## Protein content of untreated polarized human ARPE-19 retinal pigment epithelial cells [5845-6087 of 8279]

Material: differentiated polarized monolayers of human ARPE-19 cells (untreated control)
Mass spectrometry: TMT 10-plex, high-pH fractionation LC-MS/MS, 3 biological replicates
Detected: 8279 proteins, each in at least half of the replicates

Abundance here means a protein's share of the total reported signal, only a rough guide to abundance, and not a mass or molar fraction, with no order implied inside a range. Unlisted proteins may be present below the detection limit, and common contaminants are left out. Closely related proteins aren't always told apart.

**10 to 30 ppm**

| Gene name | Protein id | Name |
| --- | --- | --- |
| ABCB8 | Q9NUT2 | Mitochondrial potassium channel ATP-binding subunit |
| ACBD6 | Q9BR61 | Acyl-CoA-binding domain-containing protein 6 |
| ACVR1 | Q04771 | Activin receptor type-1 |
| ADARB1 | P78563 | Double-stranded RNA-specific editase 1 |
| ADPRH | P54922 | ADP-ribosylhydrolase ARH1 |
| ANKRD40 | Q6AI12 | Ankyrin repeat domain-containing protein 40 |
| AREL1 | O15033 | Apoptosis-resistant E3 ubiquitin protein ligase 1 |
| ARHGAP39 | Q9C0H5 | Rho GTPase-activating protein 39 |
| ARL10 | Q8N8L6 | ADP-ribosylation factor-like protein 10 |
| ARNT2 | Q9HBZ2 | Aryl hydrocarbon receptor nuclear translocator 2 |
| ATF6 | P18850 | Cyclic AMP-dependent transcription factor ATF-6 alpha |
| ATF6B | Q99941 | Cyclic AMP-dependent transcription factor ATF-6 beta |
| ATP8B1 | O43520 | Phospholipid-transporting ATPase IC |
| ATPAF2 | Q8N5M1 | ATP synthase mitochondrial F1 complex assembly factor 2 |
| ATXN1 | P54253 | Ataxin-1 |
| BLOC1S2 | Q6QNY1 | Biogenesis of lysosome-related organelles complex 1 subunit 2 |
| BOLA3 | Q53S33 | BolA-like protein 3 |
| C2CD2 | Q9Y426 | C2 domain-containing protein 2 |
| C5orf24 | Q7Z6I8 | UPF0461 protein C5orf24 |
| C6orf89 | Q6UWU4 | Bombesin receptor-activated protein C6orf89 |
| C8orf82 | H0YF29 | UPF0598 protein C8orf82 |
| CABLES1 | Q8TDN4 | CDK5 and ABL1 enzyme substrate 1 |
| CCDC85A | Q96PX6 | Coiled-coil domain-containing protein 85A |
| CDC123 | O75794 | Translation initiation factor eIF2 assembly protein |
| CDK2AP1 | O14519 | Cyclin-dependent kinase 2-associated protein 1 |
| CEP192 | Q8TEP8 | Centrosomal protein of 192 kDa |
| CEP68 | Q76N32 | Centrosomal protein of 68 kDa |
| CFH | P08603 | Complement factor H |
| CHFR | Q96EP1 | E3 ubiquitin-protein ligase CHFR |
| CKLF | Q9UBR5 | Chemokine-like factor |
| CNRIP1 | Q96F85 | CB1 cannabinoid receptor-interacting protein 1 |
| COL4A4 | P53420 | Collagen alpha-4(IV) chain |
| COX19 | Q49B96 | Cytochrome c oxidase assembly protein COX19 |
| CPM | P14384 | Carboxypeptidase M |
| CPTP | Q5TA50 | Ceramide-1-phosphate transfer protein |
| CTH | P32929 | Cystathionine gamma-lyase |
| CWC25 | Q9NXE8 | Pre-mRNA-splicing factor CWC25 homolog |
| CYP24A1 | Q07973 | 1,25-dihydroxyvitamin D(3) 24-hydroxylase, mitochondrial |
| DCUN1D5 | Q9BTE7 | DCN1-like protein 5 |
| DDX59 | Q5T1V6 | Probable ATP-dependent RNA helicase DDX59 |
| DHTKD1 | Q96HY7 | 2-oxoadipate dehydrogenase complex component E1 |
| DHX34 | Q14147 | Probable ATP-dependent RNA helicase DHX34 |
| DHX35 | Q9H5Z1 | Probable ATP-dependent RNA helicase DHX35 |
| DMAC2L | Q99766 | ATP synthase subunit s, mitochondrial |
| DROSHA | Q9NRR4 | Ribonuclease 3 |
| DSE | Q9UL01 | Dermatan-sulfate epimerase |
| DUSP11 | O75319 | RNA/RNP complex-1-interacting phosphatase |
| EDRF1 | Q3B7T1 | Erythroid differentiation-related factor 1 |
| EFNB3 | Q15768 | Ephrin-B3 |
| ELF1 | P32519 | ETS-related transcription factor Elf-1 |
| ELP4 | Q96EB1 | Elongator complex protein 4 |
| EVA1A | Q9H8M9 | Protein eva-1 homolog A |
| FAM171A1 | Q5VUB5 | Protein FAM171A1 |
| FAM171A2 | A8MVW0 | Protein FAM171A2 |
| FAM210B | Q96KR6 | Protein FAM210B, mitochondrial |
| FAM40B | A4D1K4 | Family with sequence similarity 40, member B |
| FAM73A | F8W7S1 | Protein FAM73A |
| FBXO21 | O94952 | F-box only protein 21 |
| FEZ2 | Q9UHY8 | Fasciculation and elongation protein zeta-2 |
| FHIP1A | Q05DH4 | FHF complex subunit HOOK-interacting protein 1A |
| FLCN | Q8NFG4 | Folliculin |
| FNTB | P49356 | Protein farnesyltransferase subunit beta |
| FOXJ3 | Q9UPW0 | Forkhead box protein J3 |
| FOXO3 | O43524 | Forkhead box protein O3 |
| FXN | Q16595 | Frataxin, mitochondrial |
| GALNT11 | Q8NCW6 | Polypeptide N-acetylgalactosaminyltransferase 11 |
| GAN | Q9H2C0 | Gigaxonin |
| GDPD1 | Q8N9F7 | Lysophospholipase D GDPD1 |
| GEMIN6 | Q8WXD5 | Gem-associated protein 6 |
| GINM1 | Q9NU53 | Glycoprotein integral membrane protein 1 |
| GJC1 | P36383 | Gap junction gamma-1 protein |
| GLA | P06280 | Alpha-galactosidase A |
| GNPTAB | Q3T906 | N-acetylglucosamine-1-phosphotransferase subunits alpha/beta |
| GNPTG | Q9UJJ9 | N-acetylglucosamine-1-phosphotransferase subunit gamma |
| GOLPH3L | Q9H4A5 | Golgi phosphoprotein 3-like |
| GPR180 | Q86V85 | Integral membrane protein GPR180 |
| GPSM1 | Q86YR5 | G-protein-signaling modulator 1 |
| GRIP1 | Q9Y3R0 | Glutamate receptor-interacting protein 1 |
| GUCY1A2 | P33402 | Guanylate cyclase soluble subunit alpha-2 |
| H3C15 | Q71DI3 | Histone H3.2 |
| HAUS3 | Q68CZ6 | HAUS augmin-like complex subunit 3 |
| HAX1 | O00165 | HCLS1-associated protein X-1 |
| HDAC4 | P56524 | Histone deacetylase 4 |
| HID1 | Q8IV36 | Protein HID1 |
| HSCB | Q8IWL3 | Iron-sulfur cluster co-chaperone protein HscB |
| IDS | P22304 | Iduronate 2-sulfatase |
| IFITM3 | Q01628 | Interferon-induced transmembrane protein 3 |
| IFRD1 | O00458 | Interferon-related developmental regulator 1 |
| IFT20 | Q8IY31 | Intraflagellar transport protein 20 homolog |
| IFT46 | Q9NQC8 | Intraflagellar transport protein 46 homolog |
| INO80E | Q8NBZ0 | INO80 complex subunit E |
| INPP5B | P32019 | Type II inositol 1,4,5-trisphosphate 5-phosphatase |
| INTS14 | B4DJL6 | Integrator complex subunit 14 |
| ISCA1 | Q9BUE6 | Iron-sulfur cluster assembly 1 homolog, mitochondrial |
| ITIH5 | C9J2H1 | Inter-alpha-trypsin inhibitor heavy chain H5 |
| JMJD8 | Q96S16 | JmjC domain-containing protein 8 |
| JPT1 | Q9UK76 | Jupiter microtubule associated homolog 1 |
| KANSL3 | Q9P2N6 | KAT8 regulatory NSL complex subunit 3 |
| KCTD16 | Q68DU8 | BTB/POZ domain-containing protein KCTD16 |
| KCTD5 | Q9NXV2 | BTB/POZ domain-containing protein KCTD5 |
| KDM5A | F5H1F7 | Lysine-specific demethylase 5A |
| KIF15 | Q9NS87 | Kinesin-like protein KIF15 |
| KIF16B | Q96L93 | Kinesin-like protein KIF16B |
| KIFC1 | Q9BW19 | Kinesin-like protein KIFC1 |
| KLHL11 | Q9NVR0 | Kelch-like protein 11 |
| KLHL36 | Q8N4N3 | Kelch-like protein 36 |
| L3MBTL3 | Q96JM7 | Lethal(3)malignant brain tumor-like protein 3 |
| LDAF1 | Q96B96 | Lipid droplet assembly factor 1 |
| LTBR | P36941 | Tumor necrosis factor receptor superfamily member 3 |
| LYST | Q99698 | Lysosomal-trafficking regulator |
| MAGED4 | Q96JG8 | Melanoma-associated antigen D4 |
| MAP4K3 | Q8IVH8 | Mitogen-activated protein kinase kinase kinase kinase 3 |
| MAPRE2 | Q15555 | Microtubule-associated protein RP/EB family member 2 |
| MARCHF5 | Q9NX47 | E3 ubiquitin-protein ligase MARCHF5 |
| MARF1 | Q9Y4F3 | Meiosis regulator and mRNA stability factor 1 |
| MED27 | Q6P2C8 | Mediator of RNA polymerase II transcription subunit 27 |
| MED9 | Q9NWA0 | Mediator of RNA polymerase II transcription subunit 9 |
| MEST | Q5EB52 | Mesoderm-specific transcript homolog protein |
| MINDY3 | Q9H8M7 | Ubiquitin carboxyl-terminal hydrolase MINDY-3 |
| MRPS21 | P82921 | Small ribosomal subunit protein bS21m |
| MSANTD2 | Q6P1R3 | Myb/SANT-like DNA-binding domain-containing protein 2 |
| MTFR1L | Q9H019 | Mitochondrial fission regulator 1-like |
| NBR1 | Q14596 | Next to BRCA1 gene 1 protein |
| NDEL1 | Q9GZM8 | Nuclear distribution protein nudE-like 1 |
| NECAP1 | Q8NC96 | Adaptin ear-binding coat-associated protein 1 |
| NIPAL3 | Q6P499 | NIPA-like protein 3 |
| NLRP1 | Q9C000 | NACHT, LRR and PYD domains-containing protein 1 |
| NOS1AP | O75052 | Carboxyl-terminal PDZ ligand of neuronal nitric oxide synthase protein |
| NOX4 | Q9NPH5 | NADPH oxidase 4 |
| NSMCE4A | Q9NXX6 | Non-structural maintenance of chromosomes element 4 homolog A |
| NUBP2 | Q9Y5Y2 | Cytosolic Fe-S cluster assembly factor NUBP2 |
| NUDT2 | P50583 | Bis(5'-nucleosyl)-tetraphosphatase [asymmetrical] |
| PACS2 | Q86VP3 | Phosphofurin acidic cluster sorting protein 2 |
| PANK2 | Q9BZ23 | Pantothenate kinase 2, mitochondrial |
| PC | P11498 | Pyruvate carboxylase, mitochondrial |
| PEG10 | A0A087WX23 | Retrotransposon-derived protein PEG10 |
| PEX13 | Q92968 | Peroxisomal membrane protein PEX13 |
| PHAF1 | Q9BSU1 | Phagosome assembly factor 1 |
| PIGB | F5H1S1 | GPI mannosyltransferase 3 |
| PIGO | Q8TEQ8 | GPI ethanolamine phosphate transferase 3, catalytic subunit |
| PIGQ | Q9BRB3 | Phosphatidylinositol N-acetylglucosaminyltransferase subunit Q |
| PLSCR4 | Q9NRQ2 | Phospholipid scramblase 4 |
| POC1B | Q8TC44 | POC1 centriolar protein homolog B |
| POLR2M | P0CAP2 | DNA-directed RNA polymerase II subunit GRINL1A |
| PRR16 | Q569H4 | Protein Largen |
| PRTFDC1 | Q9NRG1 | Phosphoribosyltransferase domain-containing protein 1 |
| PRXL2B | Q8TBF2 | Prostamide/prostaglandin F synthase |
| PSEN1 | P49768 | Presenilin-1 |
| PSMG3 | Q9BT73 | Proteasome assembly chaperone 3 |
| PTAR1 | Q7Z6K3 | Protein prenyltransferase alpha subunit repeat-containing protein 1 |
| PTN | P21246 | Pleiotrophin |
| PXMP2 | Q9NR77 | Peroxisomal membrane protein 2 |
| QRSL1 | Q9H0R6 | Glutamyl-tRNA(Gln) amidotransferase subunit A, mitochondrial |
| RAB33B | Q9H082 | Ras-related protein Rab-33B |
| RAB3D | O95716 | Ras-related protein Rab-3D |
| RAB43 | Q86YS6 | Ras-related protein Rab-43 |
| RAB4B | P61018 | Ras-related protein Rab-4B |
| RAPGEF2 | Q9Y4G8 | Rap guanine nucleotide exchange factor 2 |
| RASSF4 | Q9H2L5 | Ras association domain-containing protein 4 |
| RC3H2 | Q9HBD1 | Roquin-2 |
| REST | Q13127 | RE1-silencing transcription factor |
| RFLNB | Q8N5W9 | Refilin-B |
| RIN2 | Q8WYP3 | Ras and Rab interactor 2 |
| RIPK4 | P57078 | Receptor-interacting serine/threonine-protein kinase 4 |
| RNF14 | Q9UBS8 | E3 ubiquitin-protein ligase RNF14 |
| RNF167 | Q9H6Y7 | E3 ubiquitin-protein ligase RNF167 |
| RNF181 | Q9P0P0 | E3 ubiquitin-protein ligase RNF181 |
| RNF216 | Q9NWF9 | E3 ubiquitin-protein ligase RNF216 |
| RTL8C | A6ZKI3 | Retrotransposon Gag-like protein 8C |
| RUNX2 | Q13950 | Runt-related transcription factor 2 |
| SAV1 | Q9H4B6 | Protein salvador homolog 1 |
| SDK1 | A0A087WTQ6 | Protein sidekick-1 |
| SEC22A | Q96IW7 | Vesicle-trafficking protein SEC22a |
| SENP5 | Q96HI0 | Sentrin-specific protease 5 |
| SEPSECS | Q9HD40 | O-phosphoseryl-tRNA(Sec) selenium transferase |
| SFN | P31947 | 14-3-3 protein sigma |
| SFXN2 | Q96NB2 | Sideroflexin-2 |
| SHFL | Q9NUL5 | Shiftless antiviral inhibitor of ribosomal frameshifting protein |
| SHPK | Q9UHJ6 | Sedoheptulokinase |
| SHROOM4 | Q9ULL8 | Protein Shroom4 |
| SLC12A8 | A0AV02 | Solute carrier family 12 member 8 |
| SLC12A9 | Q9BXP2 | Solute carrier family 12 member 9 |
| SLC25A19 | Q9HC21 | Mitochondrial thiamine pyrophosphate carrier |
| SLC25A23 | Q9BV35 | Mitochondrial adenyl nucleotide antiporter SLC25A23 |
| SLC6A8 | P48029 | Sodium- and chloride-dependent creatine transporter 1 |
| SNX11 | Q9Y5W9 | Sorting nexin-11 |
| SORBS1 | Q9BX66 | Sorbin and SH3 domain-containing protein 1 |
| SP2 | Q02086 | Transcription factor Sp2 |
| SPPL2A | Q8TCT8 | Signal peptide peptidase-like 2A |
| SPTBN2 | O15020 | Spectrin beta chain, non-erythrocytic 2 |
| ST3GAL4 | Q11206 | CMP-N-acetylneuraminate-beta-galactosamide-alpha-2,3-sialyltransferase 4 |
| STEEP1 | Q9H5V9 | STING ER exit protein |
| SUMO2 | P61956 | Small ubiquitin-related modifier 2 |
| TAB3 | Q8N5C8 | TGF-beta-activated kinase 1 and MAP3K7-binding protein 3 |
| TADA2B | Q86TJ2 | Transcriptional adapter 2-beta |
| TAF10 | Q12962 | Transcription initiation factor TFIID subunit 10 |
| TAGLN3 | A0A087WWB6 | Transgelin-3 |
| TECPR2 | O15040 | Tectonin beta-propeller repeat-containing protein 2 |
| TFB1M | Q8WVM0 | Dimethyladenosine transferase 1, mitochondrial |
| THG1L | Q9NWX6 | Probable tRNA(His) guanylyltransferase |
| TIMM17B | O60830 | Mitochondrial import inner membrane translocase subunit Tim17-B |
| TIMM8A | O60220 | Mitochondrial import inner membrane translocase subunit Tim8 A |
| TM7SF3 | Q9NS93 | Transmembrane 7 superfamily member 3 |
| TMEM11 | P17152 | Transmembrane protein 11, mitochondrial |
| TMEM161A | Q9NX61 | Transmembrane protein 161A |
| TMPPE | Q6ZT21 | Transmembrane protein with metallophosphoesterase domain |
| TMSB10 | P63313 | Thymosin beta-10 |
| TMTC2 | Q8N394 | Protein O-mannosyl-transferase TMTC2 |
| TMUB1 | Q9BVT8 | Transmembrane and ubiquitin-like domain-containing protein 1 |
| TMX4 | Q9H1E5 | Thioredoxin-related transmembrane protein 4 |
| TNK1 | Q13470 | Non-receptor tyrosine-protein kinase TNK1 |
| TOP3B | O95985 | DNA topoisomerase 3-beta-1 |
| TPRA1 | Q86W33 | Transmembrane protein adipocyte-associated 1 |
| TRAF7 | Q6Q0C0 | E3 ubiquitin-protein ligase TRAF7 |
| TRAPPC1 | Q9Y5R8 | Trafficking protein particle complex subunit 1 |
| TSPAN31 | Q12999 | Tetraspanin-31 |
| TULP3 | O75386 | Tubby-related protein 3 |
| UBE2A | P49459 | Ubiquitin-conjugating enzyme E2 A |
| UBE2D1 | P51668 | Ubiquitin-conjugating enzyme E2 D1 |
| UBE2D2 | P62837 | Ubiquitin-conjugating enzyme E2 D2 |
| UBE2L6 | O14933 | Ubiquitin/ISG15-conjugating enzyme E2 L6 |
| UBE2R2 | Q712K3 | Ubiquitin-conjugating enzyme E2 R2 |
| UBL7 | Q96S82 | Ubiquitin-like protein 7 |
| UPF3A | Q9H1J1 | Regulator of nonsense transcripts 3A |
| UQCR10 | Q9UDW1 | Cytochrome b-c1 complex subunit 9 |
| USP30 | Q70CQ3 | Ubiquitin carboxyl-terminal hydrolase 30 |
| VARS2 | Q5ST30 | Valine--tRNA ligase, mitochondrial |
| VMA22 | Q96NT0 | Vacuolar ATPase assembly protein VMA22 |
| VPS72 | Q15906 | Vacuolar protein sorting-associated protein 72 homolog |
| VSIR | Q9H7M9 | V-type immunoglobulin domain-containing suppressor of T-cell activation |
| WDR59 | Q6PJI9 | GATOR2 complex protein WDR59 |
| WDR89 | Q96FK6 | WD repeat-containing protein 89 |
| YIPF5 | Q969M3 | Protein YIPF5 |
| ZBTB21 | Q9ULJ3 | Zinc finger and BTB domain-containing protein 21 |
| ZDHHC13 | Q8IUH4 | Palmitoyltransferase ZDHHC13 |
| ZDHHC2 | Q9UIJ5 | Palmitoyltransferase ZDHHC2 |
| ZDHHC6 | Q9H6R6 | Palmitoyltransferase ZDHHC6 |
| ZFTRAF1 | P0DTL6 | Zinc finger TRAF-type-containing protein 1 |
| ZMYM1 | Q5SVZ6 | Zinc finger MYM-type protein 1 |
| ZNF578 | Q96N58 | Zinc finger protein 578 |
| ZNF667 | Q5HYK9 | Zinc finger protein 667 |
| ZNF668 | Q96K58 | Zinc finger protein 668 |
| ZNF791 | Q3KP31 | Zinc finger protein 791 |